# PRKAR2B, Cyclic nucleotide-binding domain-containing protein in Felis catus [A0A2I2UL43]

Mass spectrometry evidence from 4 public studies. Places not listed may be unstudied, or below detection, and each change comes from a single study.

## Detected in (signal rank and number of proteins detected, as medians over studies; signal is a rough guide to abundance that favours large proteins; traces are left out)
  brain	no. 87 of 1300 (1 study)
  oocytes	no. 1100 of 3200 (1 study)
  connective tissue	no. 830 of 1800 (1 study)
  renal medulla	no. 1400 of 2400 (1 study)